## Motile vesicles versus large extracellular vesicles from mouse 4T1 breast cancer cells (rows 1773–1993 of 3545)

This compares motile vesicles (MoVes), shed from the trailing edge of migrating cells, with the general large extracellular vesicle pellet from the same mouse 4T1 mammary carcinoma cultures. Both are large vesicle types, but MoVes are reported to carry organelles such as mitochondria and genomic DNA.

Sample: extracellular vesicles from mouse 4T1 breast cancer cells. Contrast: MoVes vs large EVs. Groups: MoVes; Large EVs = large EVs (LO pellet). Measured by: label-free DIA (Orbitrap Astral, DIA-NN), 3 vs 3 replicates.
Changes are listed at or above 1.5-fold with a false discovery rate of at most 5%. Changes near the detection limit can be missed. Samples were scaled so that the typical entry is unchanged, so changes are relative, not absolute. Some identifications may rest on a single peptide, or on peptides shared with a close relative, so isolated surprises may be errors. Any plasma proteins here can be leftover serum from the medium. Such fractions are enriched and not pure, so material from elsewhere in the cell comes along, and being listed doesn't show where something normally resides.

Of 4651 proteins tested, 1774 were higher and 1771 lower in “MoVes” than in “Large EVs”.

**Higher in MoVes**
{"gene name": "Slc25a11", "accession": "Q9CR62", "factor": "4.5-fold", "same direction in": "3/3"}
{"gene name": "Dhrs7b", "accession": "Q99J47", "factor": "4.5-fold", "same direction in": "3/3"}
{"gene name": "Pof1b", "accession": "Q8K4L4", "factor": "4.5-fold", "same direction in": "2/2"}
{"gene name": "B4galt1", "accession": "P15535", "factor": "4.5-fold", "same direction in": "3/3"}
{"gene name": "Celsr2", "accession": "Q9R0M0", "factor": "4.4-fold", "same direction in": "3/3"}
{"gene name": "Mcur1", "accession": "Q9CXD6", "factor": "4.4-fold", "same direction in": "3/3"}
{"gene name": "Tusc3", "accession": "Q8BTV1", "factor": "4.4-fold", "same direction in": "3/3"}
{"gene name": "Bpnt2", "accession": "Q80V26", "factor": "4.4-fold", "same direction in": "3/3"}
{"gene name": "Rps27a", "accession": "P62983", "factor": "4.4-fold", "same direction in": "3/3"}
{"gene name": "Tmem79", "accession": "Q9D709", "factor": "4.4-fold", "same direction in": "3/3"}
{"gene name": "Itga7", "accession": "Q61738", "factor": "4.4-fold", "same direction in": "3/3"}
{"gene name": "Asph", "accession": "Q8BSY0", "factor": "4.4-fold", "same direction in": "3/3"}
{"gene name": "Cd1d1", "accession": "P11609", "factor": "4.4-fold", "same direction in": "3/3"}
{"gene name": "Inpp4a", "accession": "Q9EPW0", "factor": "4.4-fold", "same direction in": "2/2"}
{"gene name": "Dguok", "accession": "Q9QX60", "factor": "4.4-fold", "same direction in": "3/3"}
{"gene name": "Sparc", "accession": "P07214", "factor": "4.4-fold", "same direction in": "3/3"}
{"gene name": "Mcu", "accession": "Q3UMR5", "factor": "4.4-fold", "same direction in": "3/3"}
{"gene name": "Gpa33", "accession": "Q9JKA5", "factor": "4.4-fold", "same direction in": "3/3"}
{"gene name": "Erbb3", "accession": "Q61526", "factor": "4.4-fold", "same direction in": "3/3"}
{"gene name": "Opa3", "accession": "Q505D7", "factor": "4.4-fold", "same direction in": "3/3"}
{"gene name": "Acp2", "accession": "P24638", "factor": "4.4-fold", "same direction in": "3/3"}
{"gene name": "Nsdhl", "accession": "Q9R1J0", "factor": "4.4-fold", "same direction in": "3/3"}
{"gene name": "Tmem104", "accession": "Q3TB48", "factor": "4.4-fold", "same direction in": "3/3"}
{"gene name": "Mix23", "accession": "Q8R3Q6", "factor": "4.4-fold", "same direction in": "3/3"}
{"gene name": "Ttyh3", "accession": "Q6P5F7", "factor": "4.4-fold", "same direction in": "3/3"}
{"gene name": "Slc25a44", "accession": "Q8BGF9", "factor": "4.4-fold", "same direction in": "3/3"}
{"gene name": "Ctsw", "accession": "P56203", "factor": "4.4-fold", "same direction in": "3/3"}
{"gene name": "Mgat4b", "accession": "Q812F8", "factor": "4.3-fold", "same direction in": "3/3"}
{"gene name": "Stt3b", "accession": "Q3TDQ1", "factor": "4.3-fold", "same direction in": "3/3"}
{"gene name": "Atp5mg", "accession": "Q9CPQ8", "factor": "4.3-fold", "same direction in": "3/3"}
{"gene name": "Pigt", "accession": "Q8BXQ2", "factor": "4.3-fold", "same direction in": "3/3"}
{"gene name": "B3gat3", "accession": "P58158", "factor": "4.3-fold", "same direction in": "3/3"}
{"gene name": "Sppl2b", "accession": "Q3TD49", "factor": "4.3-fold", "same direction in": "3/3"}
{"gene name": "Cmc1", "accession": "Q9CPZ8", "factor": "4.3-fold", "same direction in": "3/3"}
{"gene name": "Plet1", "accession": "Q8VEN2", "factor": "4.3-fold", "same direction in": "3/3"}
{"gene name": "Dcaf1", "accession": "Q80TR8", "factor": "4.3-fold", "same direction in": "3/3"}
{"gene name": "Lap3", "accession": "Q9CPY7", "factor": "4.3-fold", "same direction in": "3/3"}
{"gene name": "Pdpr", "accession": "Q7TSQ8", "factor": "4.3-fold", "same direction in": "3/3"}
{"gene name": "Aifm1", "accession": "Q9Z0X1", "factor": "4.3-fold", "same direction in": "3/3"}
{"gene name": "Pnkd", "accession": "Q69ZP3", "factor": "4.3-fold", "same direction in": "3/3"}
{"gene name": "Lman1", "accession": "Q9D0F3", "factor": "4.3-fold", "same direction in": "3/3"}
{"gene name": "Slc30a9", "accession": "Q5IRJ6", "factor": "4.3-fold", "same direction in": "3/3"}
{"gene name": "Btd", "accession": "Q8CIF4", "factor": "4.3-fold", "same direction in": "3/3"}
{"gene name": "Arsg", "accession": "Q3TYD4", "factor": "4.3-fold", "same direction in": "3/3"}
{"gene name": "Tm9sf4", "accession": "Q8BH24", "factor": "4.3-fold", "same direction in": "3/3"}
{"gene name": "Canx", "accession": "P35564", "factor": "4.2-fold", "same direction in": "3/3"}
{"gene name": "Cers6", "accession": "Q8C172", "factor": "4.2-fold", "same direction in": "3/3"}
{"gene name": "Slc44a2", "accession": "Q8BY89", "factor": "4.2-fold", "same direction in": "3/3"}
{"gene name": "Atp5f1d", "accession": "Q9D3D9", "factor": "4.2-fold", "same direction in": "3/3"}
{"gene name": "Rrm2", "accession": "P11157", "factor": "4.2-fold", "same direction in": "3/3"}
{"gene name": "Ext1", "accession": "P97464", "factor": "4.2-fold", "same direction in": "3/3"}
{"gene name": "Akap7", "accession": "Q7TN79", "factor": "4.2-fold", "same direction in": "3/3"}
{"gene name": "Slco2a1", "accession": "Q9EPT5", "factor": "4.2-fold", "same direction in": "3/3"}
{"gene name": "Cuta", "accession": "Q9CQ89", "factor": "4.2-fold", "same direction in": "3/3"}
{"gene name": "Osmr", "accession": "O70458", "factor": "4.2-fold", "same direction in": "3/3"}
{"gene name": "Znf512", "accession": "Q69Z99", "factor": "4.2-fold", "same direction in": "3/3"}
{"gene name": "Chsy1", "accession": "Q6ZQ11", "factor": "4.2-fold", "same direction in": "3/3"}
{"gene name": "Sec11a", "accession": "Q9R0P6", "factor": "4.2-fold", "same direction in": "3/3"}
{"gene name": "Ergic3", "accession": "Q9CQE7", "factor": "4.2-fold", "same direction in": "3/3"}
{"gene name": "Tmx1", "accession": "Q8VBT0", "factor": "4.2-fold", "same direction in": "3/3"}
{"gene name": "Gtpbp8", "accession": "Q9CY28", "factor": "4.2-fold", "same direction in": "3/3"}
{"gene name": "Tmem179b", "accession": "Q9CY24", "factor": "4.2-fold", "same direction in": "3/3"}
{"gene name": "Ggh", "accession": "Q9Z0L8", "factor": "4.2-fold", "same direction in": "3/3"}
{"gene name": "Atad3a", "accession": "Q925I1", "factor": "4.2-fold", "same direction in": "3/3"}
{"gene name": "Pomt1", "accession": "Q8R2R1", "factor": "4.2-fold", "same direction in": "3/3"}
{"gene name": "Acox3", "accession": "Q9EPL9", "factor": "4.2-fold", "same direction in": "2/2"}
{"gene name": "Clec2d", "accession": "Q91V08", "factor": "4.2-fold", "same direction in": "3/3"}
{"gene name": "Mbtps1", "accession": "Q9WTZ2", "factor": "4.2-fold", "same direction in": "3/3"}
{"gene name": "Decr1", "accession": "Q9CQ62", "factor": "4.1-fold", "same direction in": "3/3"}
{"gene name": "Large2", "accession": "Q5XPT3", "factor": "4.1-fold", "same direction in": "3/3"}
{"gene name": "B4gat1", "accession": "Q8BWP8", "factor": "4.1-fold", "same direction in": "3/3"}
{"gene name": "Slc25a23", "accession": "Q6GQS1", "factor": "4.1-fold", "same direction in": "3/3"}
{"gene name": "Pdk1", "accession": "Q8BFP9", "factor": "4.1-fold", "same direction in": "3/3"}
{"gene name": "Npr3", "accession": "P70180", "factor": "4.1-fold", "same direction in": "3/3"}
{"gene name": "Mff", "accession": "Q6PCP5", "factor": "4.1-fold", "same direction in": "3/3"}
{"gene name": "Fkbp1a", "accession": "P26883", "factor": "4.1-fold", "same direction in": "3/3"}
{"gene name": "Atp6ap1", "accession": "Q9R1Q9", "factor": "4.1-fold", "same direction in": "3/3"}
{"gene name": "Slc25a4", "accession": "P48962", "factor": "4.1-fold", "same direction in": "3/3"}
{"gene name": "Iars2", "accession": "Q8BIJ6", "factor": "4.1-fold", "same direction in": "3/3"}
{"gene name": "Mia3", "accession": "Q8BI84", "factor": "4.1-fold", "same direction in": "3/3"}
{"gene name": "Pxylp1", "accession": "Q8BHA9", "factor": "4.1-fold", "same direction in": "3/3"}
{"gene name": "Slc1a5", "accession": "P51912", "factor": "4.1-fold", "same direction in": "3/3"}
{"gene name": "Fuca1", "accession": "Q99LJ1", "factor": "4-fold", "same direction in": "3/3"}
{"gene name": "Ovca2", "accession": "Q9D7E3", "factor": "4-fold", "same direction in": "3/3"}
{"gene name": "Slc25a15", "accession": "Q9WVD5", "factor": "4-fold", "same direction in": "3/3"}
{"gene name": "Col7a1", "accession": "Q63870", "factor": "4-fold", "same direction in": "3/3"}
{"gene name": "Fkbp11", "accession": "Q9D1M7", "factor": "4-fold", "same direction in": "3/3"}
{"gene name": "Fech", "accession": "P22315", "factor": "4-fold", "same direction in": "3/3"}
{"gene name": "Coq4", "accession": "Q8BGB8", "factor": "4-fold", "same direction in": "3/3"}
{"gene name": "Plekha7", "accession": "Q3UIL6", "factor": "4-fold", "same direction in": "2/2"}
{"gene name": "Echdc2", "accession": "Q3TLP5", "factor": "4-fold", "same direction in": "3/3"}
{"gene name": "Dipk2a", "accession": "Q3USZ8", "factor": "4-fold", "same direction in": "3/3"}
{"gene name": "Cntfr", "accession": "O88507", "factor": "4-fold", "same direction in": "3/3"}
{"gene name": "Nucb2", "accession": "P81117", "factor": "4-fold", "same direction in": "3/3"}
{"gene name": "Ogfod3", "accession": "Q9D136", "factor": "4-fold", "same direction in": "3/3"}
{"gene name": "Slco4a1", "accession": "Q8K078", "factor": "4-fold", "same direction in": "3/3"}
{"gene name": "Nectin1", "accession": "Q9JKF6", "factor": "4-fold", "same direction in": "3/3"}
{"gene name": "Tmem245", "accession": "B1AZA5", "factor": "4-fold", "same direction in": "3/3"}
{"gene name": "Fpgs", "accession": "P48760", "factor": "3.9-fold", "same direction in": "3/3"}
{"gene name": "Fastkd5", "accession": "Q7TMV3", "factor": "3.9-fold", "same direction in": "3/3"}
{"gene name": "Cers5", "accession": "Q9D6K9", "factor": "3.9-fold", "same direction in": "3/3"}
{"gene name": "Spcs3", "accession": "Q6ZWQ7", "factor": "3.9-fold", "same direction in": "3/3"}
{"gene name": "Slc38a1", "accession": "Q8K2P7", "factor": "3.9-fold", "same direction in": "3/3"}
{"gene name": "Tmem109", "accession": "Q3UBX0", "factor": "3.9-fold", "same direction in": "3/3"}
{"gene name": "Atp1b1", "accession": "P14094", "factor": "3.9-fold", "same direction in": "3/3"}
{"gene name": "Soat1", "accession": "Q61263", "factor": "3.9-fold", "same direction in": "3/3"}
{"gene name": "Gla", "accession": "P51569", "factor": "3.9-fold", "same direction in": "3/3"}
{"gene name": "Ckap4", "accession": "Q8BMK4", "factor": "3.9-fold", "same direction in": "3/3"}
{"gene name": "Tomm6", "accession": "Q9CQN3", "factor": "3.9-fold", "same direction in": "3/3"}
{"gene name": "Dmac2", "accession": "Q9D7K5", "factor": "3.9-fold", "same direction in": "3/3"}
{"gene name": "Tmem150a", "accession": "Q91WN2", "factor": "3.9-fold", "same direction in": "3/3"}

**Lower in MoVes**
{"gene name": "Akt3", "accession": "Q9WUA6", "factor": "3.9-fold", "same direction in": "3/3"}
{"gene name": "Hsp90ab1", "accession": "P11499", "factor": "3.9-fold", "same direction in": "3/3"}
{"gene name": "Scyl1", "accession": "Q9EQC5", "factor": "3.9-fold", "same direction in": "3/3"}
{"gene name": "Ctbp2", "accession": "P56546", "factor": "3.9-fold", "same direction in": "3/3"}
{"gene name": "Upf2", "accession": "A2AT37", "factor": "3.9-fold", "same direction in": "3/3"}
{"gene name": "Arl5a", "accession": "Q80ZU0", "factor": "3.9-fold", "same direction in": "3/3"}
{"gene name": "Nudcd1", "accession": "Q6PIP5", "factor": "3.9-fold", "same direction in": "3/3"}
{"gene name": "Sh3glb1", "accession": "Q9JK48", "factor": "3.9-fold", "same direction in": "3/3"}
{"gene name": "Mapk9", "accession": "Q9WTU6", "factor": "3.9-fold", "same direction in": "3/3"}
{"gene name": "Rab11fip5", "accession": "Q8R361", "factor": "3.9-fold", "same direction in": "2/2"}
{"gene name": "Arhgap17", "accession": "Q3UIA2", "factor": "3.9-fold", "same direction in": "3/3"}
{"gene name": "Inf2", "accession": "Q0GNC1", "factor": "3.9-fold", "same direction in": "3/3"}
{"gene name": "Septin11", "accession": "Q8C1B7", "factor": "3.9-fold", "same direction in": "3/3"}
{"gene name": "Cept1", "accession": "Q8BGS7", "factor": "3.9-fold", "same direction in": "3/3"}
{"gene name": "Lims1", "accession": "Q99JW4", "factor": "3.9-fold", "same direction in": "3/3"}
{"gene name": "Usp47", "accession": "Q8BY87", "factor": "3.9-fold", "same direction in": "3/3"}
{"gene name": "S100a14", "accession": "Q9D2Q8", "factor": "3.9-fold", "same direction in": "3/3"}
{"gene name": "Atp6v1g1", "accession": "Q9CR51", "factor": "3.9-fold", "same direction in": "3/3"}
{"gene name": "Golga3", "accession": "P55937", "factor": "3.8-fold", "same direction in": "2/2"}
{"gene name": "Pura", "accession": "P42669", "factor": "3.8-fold", "same direction in": "3/3"}
{"gene name": "Ube2m", "accession": "P61082", "factor": "3.8-fold", "same direction in": "3/3"}
{"gene name": "Dynll1", "accession": "P63168", "factor": "3.8-fold", "same direction in": "3/3"}
{"gene name": "Atp6v1e1", "accession": "P50518", "factor": "3.8-fold", "same direction in": "3/3"}
{"gene name": "Asap1", "accession": "Q9QWY8", "factor": "3.8-fold", "same direction in": "3/3"}
{"gene name": "Ipo5", "accession": "Q8BKC5", "factor": "3.8-fold", "same direction in": "3/3"}
{"gene name": "Vac14", "accession": "Q80WQ2", "factor": "3.8-fold", "same direction in": "3/3"}
{"gene name": "Arhgap27", "accession": "A2AB59", "factor": "3.8-fold", "same direction in": "2/2"}
{"gene name": "Lyar", "accession": "Q08288", "factor": "3.8-fold", "same direction in": "2/2"}
{"gene name": "Caprin1", "accession": "Q60865", "factor": "3.8-fold", "same direction in": "3/3"}
{"gene name": "Lasp1", "accession": "Q61792", "factor": "3.8-fold", "same direction in": "3/3"}
{"gene name": "Psmb9", "accession": "O35522", "factor": "3.8-fold", "same direction in": "2/2"}
{"gene name": "Anapc5", "accession": "Q8BTZ4", "factor": "3.8-fold", "same direction in": "3/3"}
{"gene name": "Arf4", "accession": "P61750", "factor": "3.8-fold", "same direction in": "3/3"}
{"gene name": "Scyl2", "accession": "Q8CFE4", "factor": "3.8-fold", "same direction in": "3/3"}
{"gene name": "Chchd3", "accession": "Q9CRB9", "factor": "3.8-fold", "same direction in": "3/3"}
{"gene name": "Scamp1", "accession": "Q8K021", "factor": "3.8-fold", "same direction in": "3/3"}
{"gene name": "Itpr3", "accession": "P70227", "factor": "3.8-fold", "same direction in": "3/3"}
{"gene name": "Nbea", "accession": "Q9EPN1", "factor": "3.7-fold", "same direction in": "3/3"}
{"gene name": "Lima1", "accession": "Q9ERG0", "factor": "3.7-fold", "same direction in": "3/3"}
{"gene name": "Anapc4", "accession": "Q91W96", "factor": "3.7-fold", "same direction in": "2/2"}
{"gene name": "Tars1", "accession": "Q9D0R2", "factor": "3.7-fold", "same direction in": "3/3"}
{"gene name": "Ntan1", "accession": "Q64311", "factor": "3.7-fold", "same direction in": "2/2"}
{"gene name": "Prkcd", "accession": "P28867", "factor": "3.7-fold", "same direction in": "3/3"}
{"gene name": "Chp1", "accession": "P61022", "factor": "3.7-fold", "same direction in": "3/3"}
{"gene name": "Tnks1bp1", "accession": "P58871", "factor": "3.7-fold", "same direction in": "2/2"}
{"gene name": "S100a6", "accession": "P14069", "factor": "3.7-fold", "same direction in": "3/3"}
{"gene name": "Tuba3a", "accession": "P05214", "factor": "3.7-fold", "same direction in": "3/3"}
{"gene name": "Dnajc8", "accession": "Q6NZB0", "factor": "3.7-fold", "same direction in": "3/3"}
{"gene name": "Rictor", "accession": "Q6QI06", "factor": "3.7-fold", "same direction in": "3/3"}
{"gene name": "Aars1", "accession": "Q8BGQ7", "factor": "3.7-fold", "same direction in": "3/3"}
{"gene name": "Ifi204", "accession": "P0DOV2", "factor": "3.7-fold", "same direction in": "3/3"}
{"gene name": "Lsm1", "accession": "Q8VC85", "factor": "3.7-fold", "same direction in": "3/3"}
{"gene name": "Lsm6", "accession": "P62313", "factor": "3.7-fold", "same direction in": "3/3"}
{"gene name": "Lbr", "accession": "Q3U9G9", "factor": "3.7-fold", "same direction in": "3/3"}
{"gene name": "Pcbp2", "accession": "Q61990", "factor": "3.7-fold", "same direction in": "3/3"}
{"gene name": "Nudcd2", "accession": "Q9CQ48", "factor": "3.7-fold", "same direction in": "2/2"}
{"gene name": "Kifap3", "accession": "P70188", "factor": "3.7-fold", "same direction in": "2/2"}
{"gene name": "Rab5c", "accession": "P35278", "factor": "3.7-fold", "same direction in": "3/3"}
{"gene name": "Gstz1", "accession": "Q9WVL0", "factor": "3.7-fold", "same direction in": "3/3"}
{"gene name": "Eml2", "accession": "Q7TNG5", "factor": "3.7-fold", "same direction in": "3/3"}
{"gene name": "Seh1l", "accession": "Q8R2U0", "factor": "3.7-fold", "same direction in": "2/2"}
{"gene name": "Pin1", "accession": "Q9QUR7", "factor": "3.7-fold", "same direction in": "2/2"}
{"gene name": "Ube3c", "accession": "Q80U95", "factor": "3.7-fold", "same direction in": "3/3"}
{"gene name": "Vps45", "accession": "P97390", "factor": "3.7-fold", "same direction in": "3/3"}
{"gene name": "Dnajc7", "accession": "Q9QYI3", "factor": "3.7-fold", "same direction in": "3/3"}
{"gene name": "Ktn1", "accession": "Q61595", "factor": "3.7-fold", "same direction in": "3/3"}
{"gene name": "Bag1", "accession": "Q60739", "factor": "3.7-fold", "same direction in": "3/3"}
{"gene name": "Sf3b5", "accession": "Q923D4", "factor": "3.7-fold", "same direction in": "3/3"}
{"gene name": "Nqo1", "accession": "Q64669", "factor": "3.7-fold", "same direction in": "3/3"}
{"gene name": "Ppp1r9b", "accession": "Q6R891", "factor": "3.7-fold", "same direction in": "3/3"}
{"gene name": "Exosc6", "accession": "Q8BTW3", "factor": "3.7-fold", "same direction in": "3/3"}
{"gene name": "Xpo5", "accession": "Q924C1", "factor": "3.6-fold", "same direction in": "2/2"}
{"gene name": "Mob4", "accession": "Q6PEB6", "factor": "3.6-fold", "same direction in": "3/3"}
{"gene name": "Smyd5", "accession": "Q3TYX3", "factor": "3.6-fold", "same direction in": "3/3"}
{"gene name": "Uba1", "accession": "Q02053", "factor": "3.6-fold", "same direction in": "3/3"}
{"gene name": "Lrrc59", "accession": "Q922Q8", "factor": "3.6-fold", "same direction in": "3/3"}
{"gene name": "Dstn", "accession": "Q9R0P5", "factor": "3.6-fold", "same direction in": "3/3"}
{"gene name": "Rasa4", "accession": "Q6PFQ7", "factor": "3.6-fold", "same direction in": "2/2"}
{"gene name": "Clta", "accession": "O08585", "factor": "3.6-fold", "same direction in": "3/3"}
{"gene name": "Camk1", "accession": "Q91YS8", "factor": "3.6-fold", "same direction in": "3/3"}
{"gene name": "Ppp2r1b", "accession": "Q7TNP2", "factor": "3.6-fold", "same direction in": "2/2"}
{"gene name": "Niban2", "accession": "Q8R1F1", "factor": "3.6-fold", "same direction in": "3/3"}
{"gene name": "Rnf114", "accession": "Q9ET26", "factor": "3.6-fold", "same direction in": "2/2"}
{"gene name": "Map2k2", "accession": "Q63932", "factor": "3.6-fold", "same direction in": "3/3"}
{"gene name": "Tanc1", "accession": "Q0VGY8", "factor": "3.6-fold", "same direction in": "3/3"}
{"gene name": "Gsdme", "accession": "Q9Z2D3", "factor": "3.6-fold", "same direction in": "3/3"}
{"gene name": "Pals1", "accession": "Q9JLB2", "factor": "3.6-fold", "same direction in": "3/3"}
{"gene name": "Acin1", "accession": "Q9JIX8", "factor": "3.6-fold", "same direction in": "2/2"}
{"gene name": "Rrm1", "accession": "P07742", "factor": "3.6-fold", "same direction in": "3/3"}
{"gene name": "Tpr", "accession": "F6ZDS4", "factor": "3.6-fold", "same direction in": "3/3"}
{"gene name": "Mapk1", "accession": "P63085", "factor": "3.6-fold", "same direction in": "3/3"}
{"gene name": "Xrcc6", "accession": "P23475", "factor": "3.5-fold", "same direction in": "2/2"}
{"gene name": "Cdc42ep1", "accession": "Q91W92", "factor": "3.5-fold", "same direction in": "3/3"}
{"gene name": "Dop1b", "accession": "Q3UHQ6", "factor": "3.5-fold", "same direction in": "2/2"}
{"gene name": "Flot2", "accession": "Q60634", "factor": "3.5-fold", "same direction in": "3/3"}
{"gene name": "Dnajb1", "accession": "Q9QYJ3", "factor": "3.5-fold", "same direction in": "3/3"}
{"gene name": "Rap2a", "accession": "Q80ZJ1", "factor": "3.5-fold", "same direction in": "3/3"}
{"gene name": "Taldo1", "accession": "Q93092", "factor": "3.5-fold", "same direction in": "3/3"}
{"gene name": "Eps15", "accession": "P42567", "factor": "3.5-fold", "same direction in": "3/3"}
{"gene name": "Ap1m2", "accession": "Q9WVP1", "factor": "3.5-fold", "same direction in": "3/3"}
{"gene name": "Nsun2", "accession": "Q1HFZ0", "factor": "3.5-fold", "same direction in": "3/3"}
{"gene name": "Ddx21", "accession": "Q9JIK5", "factor": "3.5-fold", "same direction in": "2/2"}
{"gene name": "Eif2d", "accession": "Q61211", "factor": "3.5-fold", "same direction in": "2/2"}
{"gene name": "Actl6a", "accession": "Q9Z2N8", "factor": "3.5-fold", "same direction in": "3/3"}
{"gene name": "Gtf2i", "accession": "Q9ESZ8", "factor": "3.5-fold", "same direction in": "3/3"}
{"gene name": "Lad1", "accession": "P57016", "factor": "3.5-fold", "same direction in": "3/3"}
{"gene name": "Paip1", "accession": "Q8VE62", "factor": "3.5-fold", "same direction in": "3/3"}
{"gene name": "Nap1l1", "accession": "P28656", "factor": "3.5-fold", "same direction in": "3/3"}
{"gene name": "Rab27b", "accession": "Q99P58", "factor": "3.5-fold", "same direction in": "3/3"}
{"gene name": "Dennd1a", "accession": "Q8K382", "factor": "3.5-fold", "same direction in": "2/2"}